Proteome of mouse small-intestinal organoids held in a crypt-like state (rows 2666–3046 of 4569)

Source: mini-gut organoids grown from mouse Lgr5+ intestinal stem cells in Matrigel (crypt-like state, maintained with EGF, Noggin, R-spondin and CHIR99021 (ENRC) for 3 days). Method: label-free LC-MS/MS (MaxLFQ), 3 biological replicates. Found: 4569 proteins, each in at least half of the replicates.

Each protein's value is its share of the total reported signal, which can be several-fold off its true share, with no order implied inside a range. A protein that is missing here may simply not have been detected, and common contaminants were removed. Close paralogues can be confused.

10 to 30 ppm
Aars2; Aarsd1; Abcb10; Abracl; Acbd5; Acox3; Adgrg1; Agfg1; Ago2; Aip; Akap9.
Akr1e2; Ampd2; Anapc1; Ank3; Ap2s1; Araf; Arfgap3; Arhgap17; Arih1; Arl8b; Arpc5l.
Ascc3; Ass1; Atp2c1; Atp6ap1; Atp6v0a2; Atp6v1d; Atxn10; Atxn2; B2m; Babam2; Bag1.
Baiap2; Baiap2l2; Bltp2; Bnip1; Bpnt2; Brk1; Ca13; Camsap3; Cant1; Capn5; Cc2d1b.
Ccdc25; Ccdc51; Ccdc93; Ccz1; Cd47; Cd82; Cdc16; Cdc40; Cdca8; Cdkn2aip; Cers4.
Chd8; Chid1; Chmp2b; Chmp5; Ckap4; Clasp1; Clasp2; Clca4a; Clcc1; Cldn4; Cmc1.
Coa7; Cog7; Col4a2; Comtd1; Cops8; Coq3; Coq5; Cox20; Cr1l; Csk; Cul4a.
Cux1; Cyb5r1; Cyp20a1; Cyrib; Dctn3; Dcun1d1; Defa29; Degs2; Dhrs3; Dhx36; Dimt1.
Dnah5; Dnajc9; Dpm3; Dync1li2; Dynll1; Ears2; Echdc2; Ect2; Edc3; Ehd4; Eif4a2.
Elovl5; Emc3; Emc4; Epha2; Ephb3; Ephx2; Eps15l1; Erbin; Esyt2; Exoc4; Exosc4.
Exosc5; Fahd1; Fam114a2; Fam3c; Fam50a; Fastkd2; Fdx1; Fhit; Foxp4; Frg1; Galnt1.
Gapvd1; Gba1; Gdi1; Gfer; Gipc1; Gk; Gla; Gnaq; Gne; Gnl1; Gns.
Golga4; Gpaa1; Gpam; Gpc4; Gstz1; Gtf2e1; Gtf2f2; Gtf3c1; Gtpbp10; Gucy2c; Guk1.
Hagh; Hectd3; Hirip3; Hopx; Htra2; Ifi27l2b; Ifi30; Ilk; Imp4; Incenp; Ints1.
Ints11; Irf6; Iscu; Isg20l2; Isy1; Itch; Itsn1; Ivns1abp; Kdm2a; Keap1; Kiaa0319l.
Kif2c; Klf5; Kpna1; Kri1; Lonp2; Lpcat4; Lrrc1; Lyrm4; Lzic; Macf1; Macrod1.
Maip1; Mak16; Man1a1; Map3k20; Mboat1; Mcts1/Mcts2; Mdp1; Mepce; Mettl13; Mettl16; Mipep.
Mms19; Mogat2; Mpc1; Mprip; Mrm1; Mrpl54; Mrps12; Mrps14; Mrps21; Mylk; Nat2.
Ndrg3; Ndufb2; Ndufb7; Nfib; Nfkb2; Nhlrc2; Nipbl; Nle1; Nmt2; Nol10; Nom1.
Nop9; Npepl1; Nt5c3a; Nubp2; Numb; Ocln; Oga; Opa3; Ormdl2; Osgep; Oxsm.
Pals2; Patj; Pdk3; Pdzd11; Pelo; Pex13; Pex16; Pex3; Pglyrp1; Phpt1; Pik3c2a.
Plekha7; Plekhf1; Pnkp; Pnpla6; Poglut1; Poglut2; Pola1; Pola2; Pom121; Ppox; Ppp1r8.
Ppt1; Pqbp1; Prpf38a; Psap; Psmd10; Ptcd2; Ptp4a2; Ptpmt1; Ptpn1; Ptpn2; Ptpn6.
Q91Z58 (Uncharacterized protein C6orf132 homolog); Qrich1; Qtrt1; Rab32; Rab5b; Rabep2; Rabgap1; Rabggta; Rbm19; Rbm22; Rbm4/Rbm4b.
Rdh13; Rela; Retsat; Rfk; Rgn; Rgs18; Riox1; Rock1; Romo1; Rpap3; Rraga/Rragb.
Rragc; Rrp7a; S100a14; Scaf8; Sco1; Scrn2; Scyl2; Sec11c; Setd1a; Setd3; Sfxn3.
Sil1; Slc25a25/Slc25a23; Slc27a4; Slc2a1; Slc30a7; Slc33a1; Slc39a11; Slc44a1; Slc44a4; Slc4a4; Slc67a1.
Slmap; Smg1; Smpd2; Snap29; Snx4; Sp1; Spag7; Spint1; Spout1; Ssu72; St14.
St3gal6; Stag2; Stat1; Stat3; Stau1; Stk3; Stk39; Stub1; Stxbp3; Sumo3; Swap70.
Syap1; Tax1bp3; Tfip11; Thoc1; Thoc7; Thyn1; Timm10; Timm17b; Timm29; Timmdc1; Tiprl.
Tm9sf1; Tmbim6; Tmed3; Tmem11; Tmem209; Tmem256; Tmem87a; Tns3; Tpx2; Tradd; Trim2.
Trim24; Trim33; Trim56; Trir; Trmt2a; Trmt61a; Tsnax; Ttc9c; Tubb3; Txn2; Ube3c.
Ube4b; Ubfd1; Ubl4a; Ubl5; Ubxn4; Uck2; Ufd1; Unc45a; Uqcc1; Utp3; Vcpip1.
Vps28; Vps35l; Vps36; Vti1b; Vwa5a; Wasf2; Wdhd1; Wdr26; Wdr33; Xpo4; Xrcc1.
Yipf5; Ylpm1; Ythdc1; Zdhhc13; Zpr1; Zranb2; Zw10.